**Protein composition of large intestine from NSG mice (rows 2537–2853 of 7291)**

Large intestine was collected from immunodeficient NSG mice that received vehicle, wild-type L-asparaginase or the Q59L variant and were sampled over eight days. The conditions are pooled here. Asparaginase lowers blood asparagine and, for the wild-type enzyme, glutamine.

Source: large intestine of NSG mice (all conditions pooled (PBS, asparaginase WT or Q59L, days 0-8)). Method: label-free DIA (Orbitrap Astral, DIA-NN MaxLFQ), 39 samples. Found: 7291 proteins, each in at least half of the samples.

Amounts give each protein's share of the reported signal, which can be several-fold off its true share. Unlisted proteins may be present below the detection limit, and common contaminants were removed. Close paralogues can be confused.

| gene name | protein name | share (ppm) | seen in |
| --- | --- | --- | --- |
| Mindy1 | Ubiquitin carboxyl-terminal hydrolase MINDY-1 | 51 | 39/39 |
| Cul1 | Cullin-1 | 51 | 39/39 |
| Sytl4 | Synaptotagmin-like protein 4 | 51 | 39/39 |
| Gpat4 | Glycerol-3-phosphate acyltransferase 4 | 51 | 37/39 |
| Lrrfip2 | Leucine-rich repeat flightless-interacting protein 2 | 51 | 39/39 |
| Capg | Macrophage-capping protein | 51 | 39/39 |
| Snap25 | Synaptosomal-associated protein 25 | 51 | 39/39 |
| Rbpms2 | RNA-binding protein with multiple splicing 2 | 51 | 39/39 |
| Serping1 | Plasma protease C1 inhibitor | 51 | 39/39 |
| Bag6 | Large proline-rich protein BAG6 | 51 | 39/39 |
| Larp7 | La-related protein 7 | 51 | 39/39 |
| Nolc1 | Nucleolar and coiled-body phosphoprotein 1 | 51 | 39/39 |
| Rap1gap | Rap1 GTPase-activating protein 1 | 51 | 39/39 |
| U2surp | U2 snRNP-associated SURP motif-containing protein | 51 | 39/39 |
| Bcl7c | B-cell CLL/lymphoma 7 protein family member C | 51 | 39/39 |
| Lrrc1 | Leucine-rich repeat-containing protein 1 | 51 | 38/39 |
| Usp10 | Ubiquitin carboxyl-terminal hydrolase 10 | 51 | 39/39 |
| Itpr1 | Inositol 1,4,5-trisphosphate-gated calcium channel ITPR1 | 51 | 39/39 |
| Edc4 | Enhancer of mRNA-decapping protein 4 | 51 | 39/39 |
| Prrc2c | Protein PRRC2C | 51 | 39/39 |
| Septin2 | Septin-2 | 51 | 39/39 |
| Drg2 | Developmentally-regulated GTP-binding protein 2 | 51 | 39/39 |
| Fnbp1l | Formin-binding protein 1-like | 51 | 39/39 |
| Itga3 | Integrin alpha-3 | 51 | 39/39 |
| Rab32 | Ras-related protein Rab-32 | 51 | 39/39 |
| Rufy1 | RUN and FYVE domain-containing protein 1 | 51 | 39/39 |
| Kyat1 | Kynurenine--oxoglutarate transaminase 1 | 51 | 39/39 |
| Znf574 | Zinc finger protein 574 | 51 | 26/39 |
| Rdh14 | Retinol dehydrogenase 14 | 51 | 39/39 |
| Sod3 | Extracellular superoxide dismutase [Cu-Zn] | 51 | 39/39 |
| Pycard | Apoptosis-associated speck-like protein containing a CARD | 51 | 39/39 |
| Dpyd | Dihydropyrimidine dehydrogenase [NADP(+)] | 51 | 39/39 |
| Aspscr1 | Tether containing UBX domain for GLUT4 | 51 | 39/39 |
| Trip11 | Thyroid hormone receptor interactor 11 | 51 | 39/39 |
| Map7 | Ensconsin | 51 | 39/39 |
| Thtpa | Thiamine-triphosphatase | 51 | 39/39 |
| Prkra | Interferon-inducible double-stranded RNA-dependent protein kinase activator A | 51 | 39/39 |
| Fuca2 | Plasma alpha-L-fucosidase | 51 | 39/39 |
| Cyrib | CYFIP-related Rac1 interactor B | 51 | 39/39 |
| Atp6v1c1 | V-type proton ATPase subunit C 1 | 51 | 39/39 |
| Pdcl3 | Phosducin-like protein 3 | 51 | 39/39 |
| Wdr77 | Methylosome protein WDR77 | 51 | 39/39 |
| Ina | Alpha-internexin | 51 | 39/39 |
| Polr2b | DNA-directed RNA polymerase II subunit RPB2 | 51 | 39/39 |
| Frg1 | Protein FRG1 | 50 | 39/39 |
| Aak1 | AP2-associated protein kinase 1 | 50 | 39/39 |
| Wdfy1 | WD repeat and FYVE domain-containing protein 1 | 50 | 38/39 |
| Steap3 | Metalloreductase STEAP3 | 50 | 39/39 |
| Nol3 | Nucleolar protein 3 | 50 | 39/39 |
| H2-DMb1 | Class II histocompatibility antigen, M beta 1 chain | 50 | 26/39 |
| Cenpv | Centromere protein V | 50 | 39/39 |
| Lcmt1 | Leucine carboxyl methyltransferase 1 | 50 | 39/39 |
| Srp54 | Signal recognition particle subunit SRP54 | 50 | 39/39 |
| Pafah2 | Platelet-activating factor acetylhydrolase 2, cytoplasmic | 50 | 39/39 |
| Rraga | Ras-related GTP-binding protein A | 50 | 39/39 |
| Lsp1 | Lymphocyte-specific protein 1 | 50 | 39/39 |
| Atxn2l | Ataxin-2-like protein | 50 | 39/39 |
| Hras | GTPase HRas | 50 | 39/39 |
| Fkbp11 | Peptidyl-prolyl cis-trans isomerase FKBP11 | 50 | 39/39 |
| Brk1 | Protein BRICK1 | 50 | 39/39 |
| Scrn2 | Secernin-2 | 50 | 39/39 |
| Hccs | Holocytochrome c-type synthase | 50 | 39/39 |
| Arfgef2 | Brefeldin A-inhibited guanine nucleotide-exchange protein 2 | 50 | 39/39 |
| Luzp1 | Leucine zipper protein 1 | 50 | 39/39 |
| Vps28 | Vacuolar protein sorting-associated protein 28 homolog | 50 | 39/39 |
| Rp2 | Protein XRP2 | 50 | 39/39 |
| Nup205 | Nucleoporin 205 | 50 | 39/39 |
| Ap3d1 | AP-3 complex subunit delta-1 | 50 | 39/39 |
| Nup155 | Nuclear pore complex protein Nup155 | 50 | 39/39 |
| Tns3 | Tensin-3 | 50 | 39/39 |
| Inpp1 | Inositol polyphosphate 1-phosphatase | 50 | 39/39 |
| Atg3 | Ubiquitin-like-conjugating enzyme ATG3 | 50 | 39/39 |
| Psen1 | Presenilin-1 | 50 | 39/39 |
| Nudt16 | U8 snoRNA-decapping enzyme | 50 | 39/39 |
| Pgm2l1 | Glucose 1,6-bisphosphate synthase | 50 | 38/39 |
| Ncstn | Nicastrin | 50 | 39/39 |
| Metap2 | Methionine aminopeptidase 2 | 50 | 39/39 |
| Poldip2 | Polymerase delta-interacting protein 2 | 50 | 39/39 |
| Thap4 | Peroxynitrite isomerase THAP4 | 50 | 39/39 |
| Cacna1s | Voltage-dependent L-type calcium channel subunit alpha-1S | 50 | 30/39 |
| Endod1 | Endonuclease domain-containing 1 protein | 50 | 39/39 |
| Golga5 | Golgin subfamily A member 5 | 50 | 39/39 |
| Mms19 | MMS19 nucleotide excision repair protein homolog | 50 | 38/39 |
| Dnajb5 | DnaJ homolog subfamily B member 5 | 49 | 39/39 |
| Zfyve19 | Abscission/NoCut checkpoint regulator | 49 | 39/39 |
| Tjp3 | Tight junction protein ZO-3 | 49 | 39/39 |
| Mat2b | Methionine adenosyltransferase 2 subunit beta | 49 | 39/39 |
| Syap1 | Synapse-associated protein 1 | 49 | 39/39 |
| Chp2 | Calcineurin B homologous protein 2 | 49 | 39/39 |
| Pycr2 | Pyrroline-5-carboxylate reductase 2 | 49 | 39/39 |
| Mtch1 | Mitochondrial carrier homolog 1 | 49 | 39/39 |
| Mrpl37 | Large ribosomal subunit protein mL37 | 49 | 39/39 |
| Ppfibp2 | Liprin-beta-2 | 49 | 38/39 |
| Stx17 | Syntaxin-17 | 49 | 39/39 |
| Itih4 | Inter alpha-trypsin inhibitor, heavy chain 4 | 49 | 39/39 |
| Hsbp1 | Heat shock factor-binding protein 1 | 49 | 33/39 |
| Cyp51a1 | Lanosterol 14-alpha demethylase | 49 | 39/39 |
| Scg5 | Neuroendocrine protein 7B2 | 49 | 37/39 |
| Uba3 | NEDD8-activating enzyme E1 catalytic subunit | 49 | 39/39 |
| Arhgap17 | Rho GTPase-activating protein 17 | 49 | 39/39 |
| Ablim1 | Actin-binding LIM protein 1 | 49 | 39/39 |
| Igf2bp2 | Insulin-like growth factor 2 mRNA-binding protein 2 | 49 | 39/39 |
| Entpd1 | Ectonucleoside triphosphate diphosphohydrolase 1 | 49 | 39/39 |
| Clic5 | Chloride intracellular channel protein 5 | 49 | 39/39 |
| Fip1l1 | Pre-mRNA 3'-end-processing factor FIP1 | 49 | 39/39 |
| Mrps34 | Small ribosomal subunit protein mS34 | 49 | 39/39 |
| Pycr1 | Pyrroline-5-carboxylate reductase 1, mitochondrial | 49 | 39/39 |
| Trappc2l | Trafficking protein particle complex subunit 2-like protein | 49 | 39/39 |
| Oma1 | Metalloendopeptidase OMA1, mitochondrial | 49 | 39/39 |
| Psme3 | Proteasome activator complex subunit 3 | 49 | 39/39 |
| Emc8 | ER membrane protein complex subunit 8 | 49 | 39/39 |
| Oasl2 | 2'-5'-oligoadenylate synthase-like protein 2 | 49 | 38/39 |
| Irgq | Immunity-related GTPase family Q protein | 49 | 39/39 |
| Col14a1 | Collagen alpha-1(XIV) chain | 49 | 39/39 |
| Ptrh2 | Peptidyl-tRNA hydrolase 2, mitochondrial | 49 | 39/39 |
| Mgat4c | Alpha-1,3-mannosyl-glycoprotein 4-beta-N-acetylglucosaminyltransferase C | 49 | 39/39 |
| Isyna1 | Inositol-3-phosphate synthase 1 | 49 | 39/39 |
| Dysf | Dysferlin | 49 | 39/39 |
| Gripap1 | GRIP1-associated protein 1 | 49 | 39/39 |
| Mtmr9 | Myotubularin-related protein 9 | 49 | 39/39 |
| Daam1 | Disheveled-associated activator of morphogenesis 1 | 49 | 39/39 |
| Rps17 | Small ribosomal subunit protein eS17 | 49 | 36/39 |
| Oxsm | 3-oxoacyl-[acyl-carrier-protein] synthase, mitochondrial | 49 | 39/39 |
| Smc3 | Structural maintenance of chromosomes protein 3 | 49 | 39/39 |
| Ern1 | Serine/threonine-protein kinase/endoribonuclease IRE1 | 49 | 36/39 |
| Cd38 | ADP-ribosyl cyclase/cyclic ADP-ribose hydrolase 1 | 49 | 39/39 |
| Cartpt | Cocaine- and amphetamine-regulated transcript protein | 49 | 31/39 |
| Pih1d1 | PIH1 domain-containing protein 1 | 49 | 39/39 |
| Nup43 | Nucleoporin Nup43 | 49 | 39/39 |
| Nt5c2 | Cytosolic purine 5'-nucleotidase | 49 | 39/39 |
| Fam83h | Protein FAM83H | 48 | 39/39 |
| Dhdh | Trans-1,2-dihydrobenzene-1,2-diol dehydrogenase | 48 | 39/39 |
| Nhlrc3 | NHL repeat-containing protein 3 | 48 | 39/39 |
| Suox | Sulfite oxidase, mitochondrial | 48 | 39/39 |
| Spag9 | C-Jun-amino-terminal kinase-interacting protein 4 | 48 | 39/39 |
| Ndufaf4 | NADH dehydrogenase [ubiquinone] 1 alpha subcomplex assembly factor 4 | 48 | 39/39 |
| Epb41l1 | Band 4.1-like protein 1 | 48 | 39/39 |
| Ybx1 | Y-box-binding protein 1 | 48 | 39/39 |
| Dpep1 | Dipeptidase 1 | 48 | 39/39 |
| S100a4 | Protein S100-A4 | 48 | 39/39 |
| Atl3 | Atlastin-3 | 48 | 39/39 |
| Eif4g3 | Eukaryotic translation initiation factor 4 gamma 3 | 48 | 39/39 |
| Hagh | Hydroxyacylglutathione hydrolase, mitochondrial | 48 | 39/39 |
| Mrps27 | Small ribosomal subunit protein mS27 | 48 | 39/39 |
| Abhd6 | Monoacylglycerol lipase ABHD6 | 48 | 39/39 |
| Noc4l | Nucleolar complex protein 4 homolog | 48 | 37/39 |
| Plod1 | Procollagen-lysine,2-oxoglutarate 5-dioxygenase 1 | 48 | 39/39 |
| Mri1 | Methylthioribose-1-phosphate isomerase | 48 | 39/39 |
| Ociad1 | OCIA domain-containing protein 1 | 48 | 39/39 |
| Cdc42bpb | Serine/threonine-protein kinase MRCK beta | 48 | 39/39 |
| Trappc4 | Trafficking protein particle complex subunit 4 | 48 | 38/39 |
| Trappc1 | Trafficking protein particle complex subunit 1 | 48 | 39/39 |
| Man2c1 | Alpha-mannosidase 2C1 | 48 | 39/39 |
| Zbtb8os | Protein archease | 48 | 39/39 |
| Icam1 | Intercellular adhesion molecule 1 | 48 | 39/39 |
| Snx27 | Sorting nexin-27 | 48 | 39/39 |
| Ppcs | Phosphopantothenate--cysteine ligase | 48 | 38/39 |
| Map3k20 | Mitogen-activated protein kinase kinase kinase 20 | 48 | 39/39 |
| M6pr | Cation-dependent mannose-6-phosphate receptor | 48 | 39/39 |
| Dtx3l | E3 ubiquitin-protein ligase DTX3L | 48 | 39/39 |
| Gm14399 | Predicted gene 14399 | 48 | 38/39 |
| Fpgt | Fucose-1-phosphate guanylyltransferase | 48 | 39/39 |
| Rhot2 | Mitochondrial Rho GTPase 2 | 48 | 39/39 |
| Apcs | Serum amyloid P-component | 48 | 38/39 |
| Ppp5c | Serine/threonine-protein phosphatase 5 | 48 | 39/39 |
| Rhoa | Transforming protein RhoA | 47 | 39/39 |
| Arl2 | ADP-ribosylation factor-like protein 2 | 47 | 39/39 |
| Rpa3 | Replication protein A 14 kDa subunit | 47 | 39/39 |
| Ganc | Neutral alpha-glucosidase C | 47 | 39/39 |
| Tor1aip1 | Torsin-1A-interacting protein 1 | 47 | 39/39 |
| Exosc10 | Exosome complex component 10 | 47 | 39/39 |
| Mrpl53 | Large ribosomal subunit protein mL53 | 47 | 39/39 |
| Fxr2 | RNA-binding protein FXR2 | 47 | 38/39 |
| Creg1 | Protein CREG1 | 47 | 39/39 |
| Rabep2 | Rab GTPase-binding effector protein 2 | 47 | 39/39 |
| Ankrd17 | Ankyrin repeat domain-containing protein 17 | 47 | 39/39 |
| Ckap5 | Cytoskeleton-associated protein 5 | 47 | 39/39 |
| Pip4k2c | Phosphatidylinositol 5-phosphate 4-kinase type-2 gamma | 47 | 39/39 |
| Akap9 | A-kinase anchor protein 9 | 47 | 39/39 |
| Cyp4f40 | Cytochrome P450, family 4, subfamily f, polypeptide 40 | 47 | 39/39 |
| Stub1 | E3 ubiquitin-protein ligase CHIP | 47 | 39/39 |
| Mavs | Mitochondrial antiviral-signaling protein | 47 | 39/39 |
| Q9D7E4 | UPF0449 protein C19orf25 homolog | 47 | 39/39 |
| Bacc1 | BPTF-associated chromatin complex component 1 | 47 | 39/39 |
| Kifc1 | Kinesin-like protein KIFC1 | 47 | 28/39 |
| Nudt14 | Uridine diphosphate glucose pyrophosphatase NUDT14 | 47 | 39/39 |
| Timm21 | Mitochondrial import inner membrane translocase subunit Tim21 | 47 | 39/39 |
| Phpt1 | 14 kDa phosphohistidine phosphatase | 47 | 39/39 |
| Arhgap29 | Rho GTPase-activating protein 29 | 47 | 38/39 |
| Cdc5l | Cell division cycle 5-like protein | 47 | 39/39 |
| Fam107b | Protein FAM107B | 47 | 39/39 |
| Ampd3 | AMP deaminase 3 | 47 | 39/39 |
| Parp9 | Protein mono-ADP-ribosyltransferase PARP9 | 47 | 39/39 |
| Mrpl14 | Large ribosomal subunit protein uL14m | 47 | 39/39 |
| Dars2 | Aspartate--tRNA ligase, mitochondrial | 47 | 39/39 |
| Zc3hav1 | Zinc finger CCCH-type antiviral protein 1 | 47 | 39/39 |
| Mtrex | Exosome RNA helicase MTR4 | 47 | 39/39 |
| Myef2 | Myelin expression factor 2 | 47 | 39/39 |
| Usp47 | Ubiquitin carboxyl-terminal hydrolase 47 | 47 | 39/39 |
| Bag5 | BAG family molecular chaperone regulator 5 | 47 | 39/39 |
| Ssh3 | Protein phosphatase Slingshot homolog 3 | 47 | 39/39 |
| Eif2ak2 | Interferon-induced, double-stranded RNA-activated protein kinase | 47 | 39/39 |
| Grk2 | Beta-adrenergic receptor kinase 1 | 47 | 39/39 |
| Cdk5rap3 | CDK5 regulatory subunit-associated protein 3 | 47 | 39/39 |
| Anpep | Aminopeptidase N | 47 | 39/39 |
| Cnp | 2',3'-cyclic-nucleotide 3'-phosphodiesterase | 47 | 39/39 |
| Limd1 | LIM domain-containing protein 1 | 47 | 39/39 |
| Ndufa2 | NADH dehydrogenase [ubiquinone] 1 alpha subcomplex subunit 2 | 47 | 38/39 |
| Oxr1 | Oxidation resistance protein 1 | 47 | 39/39 |
| Echdc3 | Enoyl-CoA hydratase domain-containing protein 3, mitochondrial | 47 | 39/39 |
| Mrpl49 | Large ribosomal subunit protein mL49 | 47 | 39/39 |
| Ctdp1 | RNA polymerase II subunit A C-terminal domain phosphatase | 47 | 39/39 |
| Csk | Tyrosine-protein kinase CSK | 47 | 39/39 |
| Ppm1g | Protein phosphatase 1G | 47 | 39/39 |
| Aldh1a2 | Retinal dehydrogenase 2 | 47 | 39/39 |
| Naa10 | N-alpha-acetyltransferase 10 | 46 | 39/39 |
| Yipf3 | Protein YIPF3 | 46 | 39/39 |
| Nup62 | Nuclear pore glycoprotein p62 | 46 | 39/39 |
| Bckdhb | 2-oxoisovalerate dehydrogenase subunit beta, mitochondrial | 46 | 39/39 |
| Cav2 | Caveolin-2 | 46 | 39/39 |
| Aim2 | Interferon-inducible protein AIM2 | 46 | 39/39 |
| Arfgap2 | ADP-ribosylation factor GTPase-activating protein 2 | 46 | 39/39 |
| Itih2 | Inter-alpha-trypsin inhibitor heavy chain H2 | 46 | 39/39 |
| Ap2s1 | AP-2 complex subunit sigma | 46 | 39/39 |
| Galnt5 | Polypeptide N-acetylgalactosaminyltransferase 5 | 46 | 39/39 |
| Rmdn1 | Regulator of microtubule dynamics protein 1 | 46 | 39/39 |
| Lyn | Tyrosine-protein kinase Lyn | 46 | 39/39 |
| Derl1 | Derlin-1 | 46 | 37/39 |
| Cnpy4 | Protein canopy homolog 4 | 46 | 39/39 |
| Ank2 | Ankyrin-2 | 46 | 39/39 |
| Mtfr1 | Mitochondrial fission regulator 1 | 46 | 36/39 |
| Dnajc11 | DnaJ homolog subfamily C member 11 | 46 | 39/39 |
| Rdh13 | Retinol dehydrogenase 13 | 46 | 39/39 |
| Prnp | Major prion protein | 46 | 39/39 |
| Prkacb | cAMP-dependent protein kinase catalytic subunit beta | 46 | 39/39 |
| Seh1l | Nucleoporin SEH1 | 46 | 39/39 |
| Cgnl1 | Cingulin-like protein 1 | 46 | 39/39 |
| Nqo2 | Ribosyldihydronicotinamide dehydrogenase [quinone] | 46 | 39/39 |
| Npl | N-acetylneuraminate lyase | 46 | 39/39 |
| H6pd | GDH/6PGL endoplasmic bifunctional protein | 46 | 39/39 |
| Srprb | Signal recognition particle receptor subunit beta | 46 | 39/39 |
| Lmbrd2 | G-protein coupled receptor-associated protein LMBRD2 | 46 | 36/39 |
| Zc3h18 | Zinc finger CCCH domain-containing protein 18 | 46 | 39/39 |
| Osgep | tRNA N6-adenosine threonylcarbamoyltransferase | 46 | 39/39 |
| Sf1 | Splicing factor 1 | 46 | 39/39 |
| Slc29a1 | Equilibrative nucleoside transporter 1 | 46 | 38/39 |
| Hddc2 | 5'-deoxynucleotidase HDDC2 | 46 | 39/39 |
| Fgfbp1 | Fibroblast growth factor-binding protein 1 | 46 | 39/39 |
| Trpm4 | Transient receptor potential cation channel subfamily M member 4 | 46 | 39/39 |
| B4galnt1 | Beta-1,4 N-acetylgalactosaminyltransferase 1 | 46 | 36/39 |
| Cyp20a1 | Cytochrome P450 20A1 | 46 | 39/39 |
| Rragc | Ras-related GTP-binding protein C | 46 | 39/39 |
| Hacd3 | Very-long-chain (3R)-3-hydroxyacyl-CoA dehydratase 3 | 45 | 39/39 |
| Dip2b | Disco-interacting protein 2 homolog B | 45 | 39/39 |
| Supt20h | Transcription factor SPT20 homolog | 45 | 27/39 |
| Ap1g2 | AP-1 complex subunit gamma-like 2 | 45 | 39/39 |
| Kif1c | Kinesin-like protein KIF1C | 45 | 39/39 |
| Nup54 | Nuclear pore complex protein Nup54 | 45 | 39/39 |
| Nrm | Nurim | 45 | 38/39 |
| Lxn | Latexin | 45 | 39/39 |
| Bag1 | BAG family molecular chaperone regulator 1 | 45 | 39/39 |
| Pqbp1 | Polyglutamine-binding protein 1 | 45 | 39/39 |
| Deptor | DEP domain-containing mTOR-interacting protein | 45 | 39/39 |
| Wdr48 | WD repeat-containing protein 48 | 45 | 39/39 |
| Marcksl1 | MARCKS-related protein | 45 | 39/39 |
| Gdpd1 | Lysophospholipase D GDPD1 | 45 | 39/39 |
| Arhgef16 | Rho guanine nucleotide exchange factor 16 | 45 | 39/39 |
| Sfrp1 | Secreted frizzled-related protein 1 | 45 | 39/39 |
| Col5a3 | Collagen type V alpha 3 chain | 45 | 38/39 |
| Hsdl1 | Inactive hydroxysteroid dehydrogenase-like protein 1 | 45 | 39/39 |
| Sdcbp | Syntenin-1 | 45 | 37/39 |
| Bnip1 | Vesicle transport protein SEC20 | 45 | 36/39 |
| Polr2e | DNA-directed RNA polymerases I, II, and III subunit RPABC1 | 45 | 39/39 |
| Tbl1x | F-box-like/WD repeat-containing protein TBL1X | 45 | 39/39 |
| Galnt10 | Polypeptide N-acetylgalactosaminyltransferase 10 | 45 | 39/39 |
| Cog7 | Conserved oligomeric Golgi complex subunit 7 | 45 | 39/39 |
| Pkp3 | Plakophilin-3 | 45 | 39/39 |
| Pgam5 | Serine/threonine-protein phosphatase PGAM5, mitochondrial | 45 | 39/39 |
| Aimp2 | Aminoacyl tRNA synthase complex-interacting multifunctional protein 2 | 45 | 39/39 |
| Galnt2 | Polypeptide N-acetylgalactosaminyltransferase 2 | 45 | 39/39 |
| Cog2 | Conserved oligomeric Golgi complex subunit 2 | 45 | 39/39 |
| Larp4b | La-related protein 4B | 45 | 39/39 |
| Actr10 | Actin-related protein 10 | 45 | 39/39 |
| Serpinf1 | Pigment epithelium-derived factor | 45 | 38/39 |
| Syngr3 | Synaptogyrin-3 | 45 | 39/39 |
| Dpysl5 | Dihydropyrimidinase-related protein 5 | 45 | 39/39 |
| L3hypdh | Trans-L-3-hydroxyproline dehydratase | 45 | 39/39 |
| Man2b2 | Epididymis-specific alpha-mannosidase | 45 | 39/39 |
| Clip2 | CAP-Gly domain-containing linker protein 2 | 45 | 39/39 |
| Uba6 | Ubiquitin-like modifier-activating enzyme 6 | 45 | 39/39 |
| Dop1b | Protein DOP1B | 45 | 38/39 |
| Hspa14 | Heat shock 70 kDa protein 14 | 45 | 39/39 |
| Eln | Elastin | 45 | 39/39 |
| Smarce1 | SWI/SNF-related matrix-associated actin-dependent regulator of chromatin subfamily E member 1 | 44 | 39/39 |
| Polr2a | DNA-directed RNA polymerase II subunit RPB1 | 44 | 39/39 |
| Wnk1 | Serine/threonine-protein kinase WNK1 | 44 | 39/39 |
| Ttc39a | Tetratricopeptide repeat protein 39A | 44 | 39/39 |
| Stxbp2 | Syntaxin-binding protein 2 | 44 | 39/39 |
| Abcf2 | ATP-binding cassette sub-family F member 2 | 44 | 39/39 |
| Serhl | Serine hydrolase-like protein | 44 | 39/39 |
| Cyp2e1 | Cytochrome P450 2E1 | 44 | 29/39 |
| Bcas2 | Pre-mRNA-splicing factor SPF27 | 44 | 39/39 |
| Satb2 | DNA-binding protein SATB2 | 44 | 39/39 |
| Mrpl41 | Large ribosomal subunit protein mL41 | 44 | 39/39 |
| Wdr45b | WD repeat domain phosphoinositide-interacting protein 3 | 44 | 39/39 |
| Itpr3 | Inositol 1,4,5-trisphosphate-gated calcium channel ITPR3 | 44 | 39/39 |
| Plekha5 | Pleckstrin homology domain containing, family A member 5 | 44 | 39/39 |
| Mrps31 | Small ribosomal subunit protein mS31 | 44 | 39/39 |
| Hspa12a | Heat shock 70 kDa protein 12A | 44 | 39/39 |
| Dnajc1 | DnaJ homolog subfamily C member 1 | 44 | 39/39 |
| Ndufaf3 | NADH dehydrogenase [ubiquinone] 1 alpha subcomplex assembly factor 3 | 44 | 39/39 |
| Tmem223 | Transmembrane protein 223 | 44 | 39/39 |
| Pfdn5 | Prefoldin subunit 5 | 44 | 39/39 |
| Sephs2 | Selenide, water dikinase 2 | 44 | 39/39 |
| Pdk3 | [Pyruvate dehydrogenase (acetyl-transferring)] kinase isozyme 3, mitochondrial | 44 | 39/39 |
| Ptk7 | Inactive tyrosine-protein kinase 7 | 44 | 39/39 |
| Acy3 | N-acyl-aromatic-L-amino acid amidohydrolase (carboxylate-forming) | 44 | 39/39 |